CTHT_0054790, Pre-mRNA processing factor 4 (PRP4)-like domain-containing protein in Chaetomium thermophilum [G0SBU2]

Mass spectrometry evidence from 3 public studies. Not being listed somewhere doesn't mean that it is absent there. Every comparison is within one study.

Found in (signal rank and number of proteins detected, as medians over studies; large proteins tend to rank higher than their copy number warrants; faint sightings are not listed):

mycelium — #1500 of 3700 (1 study)
cultured cells — #2700 of 5000 (1 study)

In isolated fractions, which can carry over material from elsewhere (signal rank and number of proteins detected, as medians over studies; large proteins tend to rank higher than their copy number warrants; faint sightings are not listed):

cultured cells, high-molecular-weight SEC fractions — #600 of 3000 (1 study)